Title: Small ribosomal subunit protein eS1 (rps3ae), Methanococcus maripaludis

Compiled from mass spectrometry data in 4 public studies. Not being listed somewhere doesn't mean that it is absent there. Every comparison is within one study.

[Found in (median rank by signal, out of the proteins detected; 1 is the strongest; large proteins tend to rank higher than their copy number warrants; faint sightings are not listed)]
  cultured cells; no. 86 of 710 (4 studies, 44 to 140)
  cultured cells (Methanococcus maripaludis with Desulfovibrio vulgaris); no. 190 of 3000 (1 study)

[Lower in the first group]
  HR2 coculture sample 1000 vs ancestral coculture — syntrophic coculture of Methanococcus maripaludis and Desulfovibrio vulgaris — 1.8x (n=5)